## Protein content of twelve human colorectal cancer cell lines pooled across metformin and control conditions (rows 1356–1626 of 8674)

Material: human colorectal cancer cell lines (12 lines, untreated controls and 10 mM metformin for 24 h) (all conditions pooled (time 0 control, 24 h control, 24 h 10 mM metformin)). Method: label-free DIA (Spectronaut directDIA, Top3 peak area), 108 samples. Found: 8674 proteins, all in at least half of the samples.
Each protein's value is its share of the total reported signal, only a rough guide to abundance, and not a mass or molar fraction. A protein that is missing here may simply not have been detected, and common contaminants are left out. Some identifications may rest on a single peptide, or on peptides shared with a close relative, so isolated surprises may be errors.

rank	gene	accession	protein	abundance (%)	detected in
1356	ENOPH1	Q9UHY7	Enolase-phosphatase E1	0.012	108/108
1357	PCYT2	Q99447	Ethanolamine-phosphate cytidylyltransferase	0.012	108/108
1358	MRPS22	P82650	Small ribosomal subunit protein mS22	0.012	108/108
1359	AP1B1	Q10567	AP-1 complex subunit beta-1	0.012	108/108
1360	HEBP1	Q9NRV9	Heme-binding protein 1	0.012	108/108
1361	RHOA	P61586	Transforming protein RhoA	0.012	108/108
1362	HTATIP2	Q9BUP3	Protein HTATIP2	0.012	108/108
1363	PUF60	Q9UHX1	Poly(U)-binding-splicing factor PUF60	0.012	108/108
1364	GCA	P28676	Grancalcin	0.012	108/108
1365	MX1	P20591	Interferon-induced GTP-binding protein Mx1	0.012	107/108
1366	IRF2BP2	Q7Z5L9	Interferon regulatory factor 2-binding protein 2	0.012	108/108
1367	PHF5A	Q7RTV0	PHD finger-like domain-containing protein 5A	0.012	108/108
1368	SRSF10	O75494	Serine/arginine-rich splicing factor 10	0.012	108/108
1369	HAT1	O14929	Histone acetyltransferase type B catalytic subunit	0.012	108/108
1370	CRIP1	P50238	Cysteine-rich protein 1	0.012	85/108
1371	NOP10	Q9NPE3	H/ACA ribonucleoprotein complex subunit 3	0.012	108/108
1372	CYFIP1	Q7L576	Cytoplasmic FMR1-interacting protein 1	0.012	108/108
1373	CKAP5	Q14008	Cytoskeleton-associated protein 5	0.012	108/108
1374	RBM25	P49756	RNA-binding protein 25	0.012	108/108
1375	SRSF11	Q05519	Serine/arginine-rich splicing factor 11	0.012	108/108
1376	PSMD5	Q16401	26S proteasome non-ATPase regulatory subunit 5	0.012	108/108
1377	TIGAR	Q9NQ88	Fructose-2,6-bisphosphatase TIGAR	0.012	108/108
1378	SMC4	Q9NTJ3	Structural maintenance of chromosomes protein 4	0.012	108/108
1379	MRPL37	Q9BZE1	Large ribosomal subunit protein mL37	0.012	108/108
1380	NRAS	P01111	GTPase NRas	0.012	108/108
1381	SFXN3	Q9BWM7	Sideroflexin-3	0.012	108/108
1382	SERPINB5	P36952	Serpin B5	0.012	93/108
1383	PPP1R12A	O14974	Protein phosphatase 1 regulatory subunit 12A	0.012	108/108
1384	YTHDF3	Q7Z739	YTH domain-containing family protein 3	0.012	108/108
1385	NUP205	Q92621	Nuclear pore complex protein Nup205	0.012	108/108
1386	UFM1	P61960	Ubiquitin-fold modifier 1	0.012	108/108
1387	IFI35	P80217	Interferon-induced 35 kDa protein	0.012	108/108
1388	WASF2	Q9Y6W5	Actin-binding protein WASF2	0.012	108/108
1389	SRRM1	Q8IYB3	Serine/arginine repetitive matrix protein 1	0.012	108/108
1390	ZKSCAN8	Q15776	Zinc finger protein with KRAB and SCAN domains 8	0.012	108/108
1391	TOR1AIP1	Q5JTV8	Torsin-1A-interacting protein 1	0.012	108/108
1392	KPNA3	O00505	Importin subunit alpha-4	0.012	108/108
1393	YAP1	P46937	Transcriptional coactivator YAP1	0.012	108/108
1394	PAFAH1B1	P43034	Platelet-activating factor acetylhydrolase IB subunit beta	0.012	108/108
1395	RGPD5	Q99666	RANBP2-like and GRIP domain-containing protein 5/6	0.012	108/108
1396	RPL14	P50914	Large ribosomal subunit protein eL14	0.012	108/108
1397	NDUFB6	O95139	NADH dehydrogenase [ubiquinone] 1 beta subcomplex subunit 6	0.012	108/108
1398	BLMH	Q13867	Bleomycin hydrolase	0.012	108/108
1399	TLN2	Q9Y4G6	Talin-2	0.012	108/108
1400	COX6C	P09669	Cytochrome c oxidase subunit 6C	0.012	108/108
1401	ANP32E	Q9BTT0	Acidic leucine-rich nuclear phosphoprotein 32 family member E	0.012	108/108
1402	ARHGEF1	Q92888	Rho guanine nucleotide exchange factor 1	0.012	108/108
1403	PDE12	Q6L8Q7	2',5'-phosphodiesterase 12	0.012	108/108
1404	PLPBP	O94903	Pyridoxal phosphate homeostasis protein	0.012	108/108
1405	GIGYF2	Q6Y7W6	GRB10-interacting GYF protein 2	0.012	108/108
1406	IST1	P53990	IST1 homolog	0.012	108/108
1407	NUCB2	P80303	Nucleobindin-2	0.012	108/108
1408	NPC2	P61916	NPC intracellular cholesterol transporter 2	0.012	108/108
1409	RRM2	P31350	Ribonucleoside-diphosphate reductase subunit M2	0.012	108/108
1410	TIA1	P31483	Cytotoxic granule associated RNA binding protein TIA1	0.012	108/108
1411	CCT6B	Q92526	T-complex protein 1 subunit zeta-2	0.012	108/108
1412	EXOSC4	Q9NPD3	Exosome complex component RRP41	0.012	108/108
1413	NCKAP1	Q9Y2A7	Nck-associated protein 1	0.012	108/108
1414	SACS	Q9NZJ4	Sacsin	0.012	108/108
1415	EIF2S2	P20042	Eukaryotic translation initiation factor 2 subunit 2	0.012	108/108
1416	PLAA	Q9Y263	Phospholipase A-2-activating protein	0.011	108/108
1417	PMM2	O15305	Phosphomannomutase 2	0.011	108/108
1418	HNRNPLL	Q8WVV9	Heterogeneous nuclear ribonucleoprotein L-like	0.011	108/108
1419	SBDS	Q9Y3A5	Ribosome maturation protein SBDS	0.011	108/108
1420	FKBP10	Q96AY3	Peptidyl-prolyl cis-trans isomerase FKBP10	0.011	103/108
1421	EPHX1	P07099	Epoxide hydrolase 1	0.011	108/108
1422	EIF1B	O60739	Eukaryotic translation initiation factor 1b	0.011	108/108
1423	SPCS1	Q9Y6A9	Signal peptidase complex subunit 1	0.011	108/108
1424	PGM1	P36871	Phosphoglucomutase-1	0.011	108/108
1425	SPCS3	P61009	Signal peptidase complex subunit 3	0.011	108/108
1426	ALDH7A1	P49419	Alpha-aminoadipic semialdehyde dehydrogenase	0.011	108/108
1427	SAR1A	Q9NR31	Small COPII coat GTPase SAR1A	0.011	108/108
1428	SNRPD1	P62314	Small nuclear ribonucleoprotein Sm D1	0.011	108/108
1429	DNAJA3	Q96EY1	DnaJ homolog subfamily A member 3, mitochondrial	0.011	108/108
1430	RFC2	P35250	Replication factor C subunit 2	0.011	108/108
1431	G6PC3	Q9BUM1	Glucose-6-phosphatase 3	0.011	94/108
1432	ZNF326	Q5BKZ1	DBIRD complex subunit ZNF326	0.011	108/108
1433	ATXN10	Q9UBB4	Ataxin-10	0.011	108/108
1434	PON2	Q15165	Serum paraoxonase/arylesterase 2	0.011	108/108
1435	NDUFB4	O95168	NADH dehydrogenase [ubiquinone] 1 beta subcomplex subunit 4	0.011	108/108
1436	ACAD9	Q9H845	Complex I assembly factor ACAD9, mitochondrial	0.011	108/108
1437	BOP1	Q14137	Ribosome biogenesis protein BOP1	0.011	108/108
1438	CRIM1	Q9NZV1	Cysteine-rich motor neuron 1 protein	0.011	106/108
1439	PPIAL4C	A0A0B4J2A2	Peptidyl-prolyl cis-trans isomerase A-like 4C	0.011	108/108
1440	NPLOC4	Q8TAT6	Nuclear protein localization protein 4 homolog	0.011	108/108
1441	SEC16A	O15027	Protein transport protein Sec16A	0.011	108/108
1442	DHCR24	Q15392	Delta(24)-sterol reductase	0.011	108/108
1443	SH3GL2	Q99962	Endophilin-A1	0.011	108/108
1444	TRIM4	Q9C037	E3 ubiquitin-protein ligase TRIM4	0.011	108/108
1445	DNAH14	Q0VDD8	Dynein axonemal heavy chain 14	0.011	102/108
1446	MRPS11	P82912	Small ribosomal subunit protein uS11m	0.011	108/108
1447	LARS1	Q9P2J5	Leucine--tRNA ligase, cytoplasmic	0.011	108/108
1448	MRPL24	Q96A35	Large ribosomal subunit protein uL24m	0.011	108/108
1449	MBNL1	Q9NR56	Muscleblind-like protein 1	0.011	108/108
1450	GALK1	P51570	Galactokinase	0.011	108/108
1451	AP3D1	O14617	AP-3 complex subunit delta-1	0.011	108/108
1452	PGP	A6NDG6	Glycerol-3-phosphate phosphatase	0.011	108/108
1453	MOB4	Q9Y3A3	MOB-like protein phocein	0.011	108/108
1454	EXOSC8	Q96B26	Exosome complex component RRP43	0.011	108/108
1455	CMC2	Q9NRP2	COX assembly mitochondrial protein 2 homolog	0.011	108/108
1456	SRP9	P49458	Signal recognition particle 9 kDa protein	0.011	108/108
1457	HK1	P19367	Hexokinase-1	0.011	108/108
1458	EMC1	Q8N766	ER membrane protein complex subunit 1	0.011	108/108
1459	TFAM	Q00059	Transcription factor A, mitochondrial	0.011	108/108
1460	EIF3D	O15371	Eukaryotic translation initiation factor 3 subunit D	0.011	108/108
1461	ZCCHC8	Q6NZY4	Zinc finger CCHC domain-containing protein 8	0.011	108/108
1462	RAB35	Q15286	Ras-related protein Rab-35	0.011	108/108
1463	RPL36A	P83881	Large ribosomal subunit protein eL42	0.011	108/108
1464	LETM1	O95202	Mitochondrial proton/calcium exchanger protein	0.011	108/108
1465	TMEM33	P57088	Transmembrane protein 33	0.011	108/108
1466	PLIN3	O60664	Perilipin-3	0.011	108/108
1467	ARPC1A	Q92747	Actin-related protein 2/3 complex subunit 1A	0.011	108/108
1468	ALDH3A2	P51648	Aldehyde dehydrogenase family 3 member A2	0.011	108/108
1469	GRHPR	Q9UBQ7	Glyoxylate reductase/hydroxypyruvate reductase	0.011	108/108
1470	FECH	P22830	Ferrochelatase, mitochondrial	0.011	108/108
1471	NOP2	P46087	28S rRNA (cytosine(4447)-C(5))-methyltransferase	0.011	108/108
1472	NUP37	Q8NFH4	Nucleoporin Nup37	0.011	108/108
1473	DPYSL2	Q16555	Dihydropyrimidinase-related protein 2	0.011	108/108
1474	MRPL13	Q9BYD1	Large ribosomal subunit protein uL13m	0.011	108/108
1475	PSMD14	O00487	26S proteasome non-ATPase regulatory subunit 14	0.011	108/108
1476	CBX5	P45973	Chromobox protein homolog 5	0.011	108/108
1477	SURF6	O75683	Surfeit locus protein 6	0.011	108/108
1478	GBA1	P04062	Lysosomal acid glucosylceramidase	0.011	108/108
1479	RO60	P10155	RNA-binding protein RO60	0.011	108/108
1480	SPCS2	Q15005	Signal peptidase complex subunit 2	0.011	108/108
1481	GMPPB	Q9Y5P6	Mannose-1-phosphate guanylyltransferase catalytic subunit beta	0.011	108/108
1482	TOP1	P11387	DNA topoisomerase 1	0.011	108/108
1483	ELAVL2	Q12926	ELAV-like protein 2	0.011	108/108
1484	HDHD5	Q9BXW7	Haloacid dehalogenase-like hydrolase domain-containing 5	0.011	108/108
1485	CNRIP1	Q96F85	CB1 cannabinoid receptor-interacting protein 1	0.011	108/108
1486	CNN2	Q99439	Calponin-2	0.011	108/108
1487	PRPF6	O94906	Pre-mRNA-processing factor 6	0.011	108/108
1488	CD44	P16070	CD44 antigen	0.011	108/108
1489	MPDU1	O75352	Mannose-P-dolichol utilization defect 1 protein	0.011	108/108
1490	HSPA4L	O95757	Heat shock 70 kDa protein 4L	0.011	108/108
1491	GNL3	Q9BVP2	Guanine nucleotide-binding protein-like 3	0.011	108/108
1492	EIF2B1	Q14232	Translation initiation factor eIF2B subunit alpha	0.011	108/108
1493	CHMP1A	Q9HD42	Charged multivesicular body protein 1a	0.011	108/108
1494	FDPS	P14324	Farnesyl pyrophosphate synthase	0.011	108/108
1495	NUP133	Q8WUM0	Nuclear pore complex protein Nup133	0.011	108/108
1496	PES1	O00541	Pescadillo homolog	0.011	108/108
1497	MUC13	Q9H3R2	Mucin-13	0.011	81/108
1498	MAT1A	Q00266	S-adenosylmethionine synthase isoform type-1	0.011	104/108
1499	RRM1	P23921	Ribonucleoside-diphosphate reductase large subunit	0.011	108/108
1500	NAGK	Q9UJ70	N-acetyl-D-glucosamine kinase	0.011	108/108
1501	RCN2	Q14257	Reticulocalbin-2	0.011	108/108
1502	RBM26	Q5T8P6	RNA-binding protein 26	0.011	108/108
1503	CEACAM5	P06731	Cell adhesion molecule CEACAM5	0.011	96/108
1504	DYNC1LI1	Q9Y6G9	Cytoplasmic dynein 1 light intermediate chain 1	0.011	108/108
1505	LIN7A	O14910	Protein lin-7 homolog A	0.011	108/108
1506	CCDC50	Q8IVM0	Coiled-coil domain-containing protein 50	0.011	108/108
1507	MRPL1	Q9BYD6	Large ribosomal subunit protein uL1m	0.011	108/108
1508	UNC45A	Q9H3U1	Protein unc-45 homolog A	0.011	108/108
1509	SON	P18583	Protein SON	0.011	108/108
1510	TUBB6	Q9BUF5	Tubulin beta-6 chain	0.011	108/108
1511	VPS4A	Q9UN37	Vacuolar protein sorting-associated protein 4A	0.011	108/108
1512	F11R	Q9Y624	Junctional adhesion molecule A	0.011	103/108
1513	GNPNAT1	Q96EK6	Glucosamine 6-phosphate N-acetyltransferase	0.011	108/108
1514	SKIC8	Q9GZS3	Superkiller complex protein 8	0.011	108/108
1515	TNPO3	Q9Y5L0	Transportin-3	0.011	108/108
1516	SCFD1	Q8WVM8	Sec1 family domain-containing protein 1	0.011	108/108
1517	MTX1	Q13505	Metaxin-1	0.011	108/108
1518	NUDCD1	Q96RS6	NudC domain-containing protein 1	0.011	108/108
1519	NIPSNAP2	O75323	Protein NipSnap homolog 2	0.011	108/108
1520	MCCC2	Q9HCC0	Methylcrotonoyl-CoA carboxylase beta chain, mitochondrial	0.011	108/108
1521	PTPRH	Q9HD43	Receptor-type tyrosine-protein phosphatase H	0.011	105/108
1522	SNRPB2	P08579	U2 small nuclear ribonucleoprotein B''	0.011	108/108
1523	UQCRQ	O14949	Cytochrome b-c1 complex subunit 8	0.011	108/108
1524	ARPP19	P56211	cAMP-regulated phosphoprotein 19	0.011	108/108
1525	HMGCS2	P54868	Hydroxymethylglutaryl-CoA synthase, mitochondrial	0.011	104/108
1526	SYMPK	Q92797	Symplekin	0.011	108/108
1527	WARS1	P23381	Tryptophan--tRNA ligase, cytoplasmic	0.011	108/108
1528	CYRIB	Q9NUQ9	CYFIP-related Rac1 interactor B	0.011	108/108
1529	STXBP2	Q15833	Syntaxin-binding protein 2	0.011	107/108
1530	LUC7L	Q9NQ29	Putative RNA-binding protein Luc7-like 1	0.01	108/108
1531	SMARCE1	Q969G3	SWI/SNF-related matrix-associated actin-dependent regulator of chromatin subfamily E member 1	0.01	108/108
1532	PPA2	Q9H2U2	Inorganic pyrophosphatase 2, mitochondrial	0.01	108/108
1533	ATOX1	O00244	Copper transport protein ATOX1	0.01	108/108
1534	OBSL1	O75147	Obscurin-like protein 1	0.01	107/108
1535	TIMM44	O43615	Mitochondrial import inner membrane translocase subunit TIM44	0.01	108/108
1536	ACY1	Q03154	Aminoacylase-1	0.01	108/108
1537	OR5AC2	Q9NZP5	Olfactory receptor 5AC2	0.01	108/108
1538	RPS24	P62847	Small ribosomal subunit protein eS24	0.01	108/108
1539	TBL2	Q9Y4P3	Transducin beta-like protein 2	0.01	108/108
1540	EXOSC6	Q5RKV6	Exosome complex component MTR3	0.01	108/108
1541	WDR33	Q9C0J8	pre-mRNA 3' end processing protein WDR33	0.01	108/108
1542	MRPS18B	Q9Y676	Small ribosomal subunit protein mS40	0.01	108/108
1543	IGF2BP2	Q9Y6M1	Insulin-like growth factor 2 mRNA-binding protein 2	0.01	108/108
1544	TXLNA	P40222	Alpha-taxilin	0.01	108/108
1545	NUP43	Q8NFH3	Nucleoporin Nup43	0.01	108/108
1546	COPS5	Q92905	COP9 signalosome complex subunit 5	0.01	108/108
1547	UBXN4	Q92575	UBX domain-containing protein 4	0.01	108/108
1548	AK2	P54819	Adenylate kinase 2, mitochondrial	0.01	108/108
1549	LRRK1	Q38SD2	Leucine-rich repeat serine/threonine-protein kinase 1	0.01	108/108
1550	TSPAN3	O60637	Tetraspanin-3	0.01	104/108
1551	SRPRB	Q9Y5M8	Signal recognition particle receptor subunit beta	0.01	108/108
1552	PTCD3	Q96EY7	Small ribosomal subunit protein mS39	0.01	108/108
1553	HS1BP3	Q53T59	HCLS1-binding protein 3	0.01	108/108
1554	S100A16	Q96FQ6	Protein S100-A16	0.01	108/108
1555	SNX3	O60493	Sorting nexin-3	0.01	108/108
1556	TMOD1	P28289	Tropomodulin-1	0.01	108/108
1557	MIEN1	Q9BRT3	Migration and invasion enhancer 1	0.01	108/108
1558	RELA	Q04206	Transcription factor p65	0.01	108/108
1559	XPO7	Q9UIA9	Exportin-7	0.01	108/108
1560	SEC13	P55735	Protein SEC13 homolog	0.01	108/108
1561	GORASP2	Q9H8Y8	Golgi reassembly-stacking protein 2	0.01	108/108
1562	CBR3	O75828	Carbonyl reductase [NADPH] 3	0.01	108/108
1563	HPDL	Q96IR7	4-hydroxyphenylpyruvate dioxygenase-like protein	0.01	103/108
1564	TST	Q16762	Thiosulfate sulfurtransferase	0.01	108/108
1565	FDXR	P22570	NADPH:adrenodoxin oxidoreductase, mitochondrial	0.01	108/108
1566	COPS6	Q7L5N1	COP9 signalosome complex subunit 6	0.01	108/108
1567	SRI	P30626	Sorcin	0.01	108/108
1568	RAB37	Q96AX2	Ras-related protein Rab-37	0.01	100/108
1569	ZPR1	O75312	Zinc finger protein ZPR1	0.01	108/108
1570	CSNK2A1	P68400	Casein kinase II subunit alpha	0.01	108/108
1571	COX7C	P15954	Cytochrome c oxidase subunit 7C, mitochondrial	0.01	108/108
1572	MRTO4	Q9UKD2	mRNA turnover protein 4 homolog	0.01	108/108
1573	CNTRL	Q7Z7A1	Centriolin	0.01	108/108
1574	RAB5B	P61020	Ras-related protein Rab-5B	0.01	108/108
1575	MAD2L1	Q13257	Mitotic spindle assembly checkpoint protein MAD2A	0.01	108/108
1576	PKP2	Q99959	Plakophilin-2	0.01	107/108
1577	NFRKB	Q6P4R8	Nuclear factor related to kappa-B-binding protein	0.01	108/108
1578	B4GAT1	O43505	Beta-1,4-glucuronyltransferase 1	0.01	108/108
1579	PRRC2A	P48634	Protein PRRC2A	0.01	108/108
1580	INF2	Q27J81	Inverted formin-2	0.01	108/108
1581	CHDH	Q8NE62	Choline dehydrogenase, mitochondrial	0.01	107/108
1582	MANF	P55145	Mesencephalic astrocyte-derived neurotrophic factor	0.01	108/108
1583	NOSIP	Q9Y314	Nitric oxide synthase-interacting protein	0.01	108/108
1584	SMC2	O95347	Structural maintenance of chromosomes protein 2	0.01	108/108
1585	SCAF4	O95104	SR-related and CTD-associated factor 4	0.01	108/108
1586	NDUFS5	O43920	NADH dehydrogenase [ubiquinone] iron-sulfur protein 5	0.01	108/108
1587	GAPVD1	Q14C86	GTPase-activating protein and VPS9 domain-containing protein 1	0.01	108/108
1588	VDAC3	Q9Y277	Non-selective voltage-gated ion channel VDAC3	0.01	108/108
1589	EIF3K	Q9UBQ5	Eukaryotic translation initiation factor 3 subunit K	0.01	108/108
1590	NAE1	Q13564	NEDD8-activating enzyme E1 regulatory subunit	0.01	108/108
1591	UTP14A	Q9BVJ6	U3 small nucleolar RNA-associated protein 14 homolog A	0.01	108/108
1592	SLC7A1	P30825	High affinity cationic amino acid transporter 1	0.01	108/108
1593	GSR	P00390	Glutathione reductase, mitochondrial	0.01	108/108
1594	SAE1	Q9UBE0	SUMO-activating enzyme subunit 1	0.01	108/108
1595	CCS	O14618	Copper chaperone for superoxide dismutase	0.01	108/108
1596	MYB	P10242	Transcriptional activator Myb	0.01	99/108
1597	RIC8A	Q9NPQ8	Chaperone Ric-8A	0.01	108/108
1598	WASL	O00401	Actin nucleation-promoting factor WASL	0.01	108/108
1599	RNF32	Q9H0A6	RING finger protein 32	0.01	107/108
1600	DCPS	Q96C86	m7GpppX diphosphatase	0.01	108/108
1601	NLN	Q9BYT8	Neurolysin, mitochondrial	0.01	108/108
1602	NIPSNAP1	Q9BPW8	Protein NipSnap homolog 1	0.01	108/108
1603	TTC1	Q99614	Tetratricopeptide repeat protein 1	0.01	108/108
1604	COX20	Q5RI15	Cytochrome c oxidase assembly protein COX20, mitochondrial	0.01	108/108
1605	EEF1E1	O43324	Eukaryotic translation elongation factor 1 epsilon-1	0.01	108/108
1606	ZC3HAV1	Q7Z2W4	Zinc finger CCCH-type antiviral protein 1	0.01	108/108
1607	SPAG9	O60271	C-Jun-amino-terminal kinase-interacting protein 4	0.01	108/108
1608	NUDT1	P36639	Oxidized purine nucleoside triphosphate hydrolase	0.01	108/108
1609	NMT1	P30419	Glycylpeptide N-tetradecanoyltransferase 1	0.01	108/108
1610	SUCLG2	Q96I99	Succinate--CoA ligase [GDP-forming] subunit beta, mitochondrial	0.0099	108/108
1611	RBM17	Q96I25	Splicing factor 45	0.0099	108/108
1612	PPIE	Q9UNP9	Peptidyl-prolyl cis-trans isomerase E	0.0099	108/108
1613	KLC1	Q07866	Kinesin light chain 1	0.0099	108/108
1614	UBE2Z	Q9H832	Ubiquitin-conjugating enzyme E2 Z	0.0099	108/108
1615	PWP2	Q15269	Periodic tryptophan protein 2 homolog	0.0099	108/108
1616	AGPS	O00116	Alkyldihydroxyacetonephosphate synthase, peroxisomal	0.0099	108/108
1617	GOLGA5	Q8TBA6	Golgin subfamily A member 5	0.0099	108/108
1618	PRPF3	O43395	U4/U6 small nuclear ribonucleoprotein Prp3	0.0099	108/108
1619	PPCS	Q9HAB8	Phosphopantothenate--cysteine ligase	0.0099	108/108
1620	GNAI3	P08754	Guanine nucleotide-binding protein G(i) subunit alpha-3	0.0099	108/108
1621	ACBD3	Q9H3P7	Golgi resident protein GCP60	0.0099	108/108
1622	ME1	P48163	NADP-dependent malic enzyme	0.0099	107/108
1623	UBLCP1	Q8WVY7	Ubiquitin-like domain-containing CTD phosphatase 1	0.0099	108/108
1624	VWA3B	Q502W6	von Willebrand factor A domain-containing protein 3B	0.0099	108/108
1625	PFAS	O15067	Phosphoribosylformylglycinamidine synthase	0.0098	108/108
1626	ARF6	P62330	ADP-ribosylation factor 6	0.0098	108/108